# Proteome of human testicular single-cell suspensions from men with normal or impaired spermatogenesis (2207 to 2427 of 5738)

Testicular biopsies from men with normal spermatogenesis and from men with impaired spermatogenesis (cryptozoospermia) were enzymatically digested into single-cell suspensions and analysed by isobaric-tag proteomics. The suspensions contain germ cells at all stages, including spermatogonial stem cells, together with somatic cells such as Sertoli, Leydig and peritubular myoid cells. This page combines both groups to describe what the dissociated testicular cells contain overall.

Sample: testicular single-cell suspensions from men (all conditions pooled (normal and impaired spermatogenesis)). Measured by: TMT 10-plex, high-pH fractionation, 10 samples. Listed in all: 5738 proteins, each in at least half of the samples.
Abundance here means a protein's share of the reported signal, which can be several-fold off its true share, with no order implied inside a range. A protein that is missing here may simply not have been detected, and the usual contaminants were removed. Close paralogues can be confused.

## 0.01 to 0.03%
gene	description
ACOT1/ACOT2	Acyl-coenzyme A thioesterase 1
ACOT8	Acyl-coenzyme A thioesterase 8
ACTL7B	Actin-like protein 7B
ADRM1	Proteasomal ubiquitin receptor ADRM1
AGPAT3	1-acyl-sn-glycerol-3-phosphate acyltransferase gamma
AKAP13	A-kinase anchor protein 13
ANP32B	Acidic leucine-rich nuclear phosphoprotein 32 family member B
ARMC6	Armadillo repeat-containing protein 6
ARMC8	Armadillo repeat-containing protein 8
ARPC1B	Actin-related protein 2/3 complex subunit 1B
ARPIN	Arpin
ATP5IF1	ATPase inhibitor, mitochondrial
BBS2	BBSome complex member BBS2
BCAS2	Pre-mRNA-splicing factor SPF27
BCL2L13	Bcl-2-like protein 13
BLVRB	Flavin reductase (NADPH)
BNIP1	Vesicle transport protein SEC20
BOLL	Protein boule-like
BRD2	Bromodomain-containing protein 2
C17orf75	Protein Njmu-R1
CAMSAP1	Calmodulin-regulated spectrin-associated protein 1
CAPNS1	Calpain small subunit 1
CASP7	Caspase-7
CCDC134	Coiled-coil domain-containing protein 134
CD2AP	CD2-associated protein
CD63	CD63 antigen
CDV3	Protein CDV3 homolog
CFAP36	Cilia- and flagella-associated protein 36
CHAMP1	Chromosome alignment-maintaining phosphoprotein 1
CIZ1	Cip1-interacting zinc finger protein
CLUAP1	Clusterin-associated protein 1
COASY	Bifunctional coenzyme A synthase
COL3A1	Collagen alpha-1(III) chain
CORO1B	Coronin-1B
CRELD2	Protein disulfide isomerase CRELD2
CRK	Adapter molecule crk
CSRP2	Cysteine and glycine-rich protein 2
CYB5A	Cytochrome b5
CYC1	Cytochrome c1, heme protein, mitochondrial
DAD1	Dolichyl-diphosphooligosaccharide--protein glycosyltransferase subunit DAD1
DDX27	Probable ATP-dependent RNA helicase DDX27
DGLUCY	D-glutamate cyclase, mitochondrial
DIS3L2	DIS3-like exonuclease 2
DNAAF8	Dynein axonemal assembly factor 8
DNAJC10	DnaJ homolog subfamily C member 10
DNALI1	Axonemal dynein light intermediate polypeptide 1
DPEP3	Dipeptidase 3
DR1	Protein Dr1
DRG1	Developmentally-regulated GTP-binding protein 1
DYNC1LI2	Cytoplasmic dynein 1 light intermediate chain 2
DYNLRB1	Dynein light chain roadblock-type 1
EDC3	Enhancer of mRNA-decapping protein 3
EFR3A	Protein EFR3 homolog A
EGFR	Epidermal growth factor receptor
ELP1	Elongator complex protein 1
ENO2	Gamma-enolase
ENTPD1	Ectonucleoside triphosphate diphosphohydrolase 1
EPB41L5	Band 4.1-like protein 5
EXOC3	Exocyst complex component 3
EXOC7	Exocyst complex component 7
F13A1	Coagulation factor XIII A chain
FAH	Fumarylacetoacetase
FAM169A	Soluble lamin-associated protein of 75 kDa
FARP1	FERM, ARHGEF and pleckstrin domain-containing protein 1
FHIP2A	FHF complex subunit HOOK interacting protein 2A
FNBP1	Formin-binding protein 1
FSD1	Fibronectin type III and SPRY domain-containing protein 1
FTO	Alpha-ketoglutarate-dependent dioxygenase FTO
FUT8	Alpha-(1,6)-fucosyltransferase
GDAP1	Ganglioside-induced differentiation-associated protein 1
GLUL	Glutamine synthetase
GNA13	Guanine nucleotide-binding protein subunit alpha-13
GNB4/GNB2	Guanine nucleotide-binding protein subunit beta-4
GOLPH3	Golgi phosphoprotein 3
GPR108	Protein GPR108
GTF3C4	General transcription factor 3C polypeptide 4
GTSF1	Gametocyte-specific factor 1
H3-3A	Histone H3.3
HDAC1	Histone deacetylase 1
HEBP1	Heme-binding protein 1
HIF1AN	Hypoxia-inducible factor 1-alpha inhibitor
HIP1	Huntingtin-interacting protein 1
HLTF	Helicase-like transcription factor
HMGB3	High mobility group protein B3
HMGCL	Hydroxymethylglutaryl-CoA lyase, mitochondrial
HSD17B6	17-beta-hydroxysteroid dehydrogenase type 6
HSD17B8	(3R)-3-hydroxyacyl-CoA dehydrogenase
HSDL1	Inactive hydroxysteroid dehydrogenase-like protein 1
HSPA13	Heat shock 70 kDa protein 13
IFT27	Intraflagellar transport protein 27 homolog
IRGC	Interferon-inducible GTPase 5
ISG20L2	Interferon-stimulated 20 kDa exonuclease-like 2
IZUMO4	Izumo sperm-egg fusion protein 4
KIF3B	Kinesin-like protein KIF3B
KPNA4	Importin subunit alpha-3
LACTB	Serine beta-lactamase-like protein LACTB, mitochondrial
LBR	Delta(14)-sterol reductase LBR
LIMS1	LIM and senescent cell antigen-like-containing domain protein 1
LMCD1	LIM and cysteine-rich domains protein 1
LMF2	Lipase maturation factor 2
LRRC23	Leucine-rich repeat-containing protein 23
MAEL	Protein maelstrom homolog
MAN2B1	Lysosomal alpha-mannosidase
MAPRE2	Microtubule-associated protein RP/EB family member 2
MAVS	Mitochondrial antiviral-signaling protein
MEIOC	Meiosis-specific coiled-coil domain-containing protein MEIOC
MFF	Mitochondrial fission factor
MOGS	Mannosyl-oligosaccharide glucosidase
MRPL15	Large ribosomal subunit protein uL15m
MYL9	Myosin regulatory light polypeptide 9
NAP1L1	Nucleosome assembly protein 1-like 1
NCBP2	Nuclear cap-binding protein subunit 2
NDUFA2	NADH dehydrogenase [ubiquinone] 1 alpha subcomplex subunit 2
NEK1	Serine/threonine-protein kinase Nek1
NPIPB7/NPIPB6/NPIPB9/…	Nuclear pore complex-interacting protein family member B7
NQO2	Ribosyldihydronicotinamide dehydrogenase [quinone]
NSMCE3	Non-structural maintenance of chromosomes element 3 homolog
NT5C3A	Cytosolic 5'-nucleotidase 3A
NTPCR	Cancer-related nucleoside-triphosphatase
NUP37	Nucleoporin Nup37
NUP62	Nuclear pore glycoprotein p62
ORC4	Origin recognition complex subunit 4
OSCP1	Protein OSCP1
OTUD4	OTU domain-containing protein 4
P3H1	Prolyl 3-hydroxylase 1
PAFAH1B2	Platelet-activating factor acetylhydrolase IB subunit alpha2
PASK	PAS domain-containing serine/threonine-protein kinase
PDLIM1	PDZ and LIM domain protein 1
PEF1	Peflin
PEG3	Paternally-expressed gene 3 protein
PEPD	Xaa-Pro dipeptidase
PEX11B	Peroxisomal membrane protein 11B
PFDN1	Prefoldin subunit 1
PGM2L1	Glucose 1,6-bisphosphate synthase
PGP	Glycerol-3-phosphate phosphatase
PHPT1	14 kDa phosphohistidine phosphatase
PIBF1	Progesterone-induced-blocking factor 1
PIK3C2A	Phosphatidylinositol 4-phosphate 3-kinase C2 domain-containing subunit alpha
PIP4K2B	Phosphatidylinositol 5-phosphate 4-kinase type-2 beta
PLOD3	Multifunctional procollagen lysine hydroxylase and glycosyltransferase LH3
PNKP	Bifunctional polynucleotide phosphatase/kinase
PNMA6E	Paraneoplastic antigen Ma6E
PNPLA6	Patatin-like phospholipase domain-containing protein 6
POMP	Proteasome maturation protein
PPM1B	Protein phosphatase 1B
PPP1R21	Protein phosphatase 1 regulatory subunit 21
PRPSAP2	Phosphoribosyl pyrophosphate synthase-associated protein 2
PSMA8	Proteasome subunit alpha-type 8
PSMB3	Proteasome subunit beta type-3
PTGR1	Prostaglandin reductase 1
QRICH1	Transcriptional regulator QRICH1
RAB21	Ras-related protein Rab-21
RALA	Ras-related protein Ral-A
RASA1	Ras GTPase-activating protein 1
RBM12B	RNA-binding protein 12B
RFX4	Transcription factor RFX4
RHOT2	Mitochondrial Rho GTPase 2
RINT1	RAD50-interacting protein 1
RPL27	Large ribosomal subunit protein eL27
RPL37	Large ribosomal subunit protein eL37
RPL38	Large ribosomal subunit protein eL38
RPS21	Small ribosomal subunit protein eS21
RPS24	Small ribosomal subunit protein eS24
RPS5	Small ribosomal subunit protein uS7
RRP12	RRP12-like protein
RSF1	Remodeling and spacing factor 1
SCAMP1	Secretory carrier-associated membrane protein 1
SEPTIN6	Septin-6
SF3B6	Splicing factor 3B subunit 6
SGF29	SAGA-associated factor 29
SLC12A7	Solute carrier family 12 member 7
SLC35B2	Adenosine 3'-phospho 5'-phosphosulfate transporter 1
SMARCA1	SWI/SNF-related matrix-associated actin-dependent regulator of chromatin subfamily A member 1
SMNDC1	Survival of motor neuron-related-splicing factor 30
SMTN	Smoothelin
SNAP23	Synaptosomal-associated protein 23
SNRNP40	U5 small nuclear ribonucleoprotein 40 kDa protein
SPCS3	Signal peptidase complex subunit 3
SRSF2	Serine/arginine-rich splicing factor 2
SSR4	Translocon-associated protein subunit delta
STAG2	Cohesin subunit SA-2
STK10	Serine/threonine-protein kinase 10
SYCE2	Synaptonemal complex central element protein 2
TARS2	Threonine--tRNA ligase, mitochondrial
TBC1D5	TBC1 domain family member 5
TBC1D9B	TBC1 domain family member 9B
TBL1XR1	F-box-like/WD repeat-containing protein TBL1XR1
TCEA1	Transcription elongation factor A protein 1
TEX101	Testis-expressed protein 101
TEX30	Testis-expressed protein 30
TGM2	Protein-glutamine gamma-glutamyltransferase 2
TMED9	Transmembrane emp24 domain-containing protein 9
TMEM126A	Transmembrane protein 126A
TMEM209	Transmembrane protein 209
TMEM245	Transmembrane protein 245
TMOD1	Tropomodulin-1
TOMM40	Mitochondrial import receptor subunit TOM40 homolog
TRAPPC3	Trafficking protein particle complex subunit 3
TRAPPC6B	Trafficking protein particle complex subunit 6B
TRIOBP	TRIO and F-actin-binding protein
TRNT1	CCA tRNA nucleotidyltransferase 1, mitochondrial
TTK	Dual specificity protein kinase TTK
UBE2K	Ubiquitin-conjugating enzyme E2 K
UBR1	E3 ubiquitin-protein ligase UBR1
UBR7	Putative E3 ubiquitin-protein ligase UBR7
UCHL5	Ubiquitin carboxyl-terminal hydrolase isozyme L5
UNC45A	Protein unc-45 homolog A
UQCRQ	Cytochrome b-c1 complex subunit 8
VAMP3	Vesicle-associated membrane protein 3
VPS39	Vam6/Vps39-like protein
VPS45	Vacuolar protein sorting-associated protein 45
VPS50	Syndetin
VWA5A	von Willebrand factor A domain-containing protein 5A
WASL	Actin nucleation-promoting factor WASL
WDR77	Methylosome protein WDR77
XPOT	Exportin-T
YARS2	Tyrosine--tRNA ligase, mitochondrial
ZC3H11B	Zinc finger CCCH domain-containing protein 11B
ZCCHC8	Zinc finger CCHC domain-containing protein 8
ZNF609	Zinc finger protein 609
ZPR1	Zinc finger protein ZPR1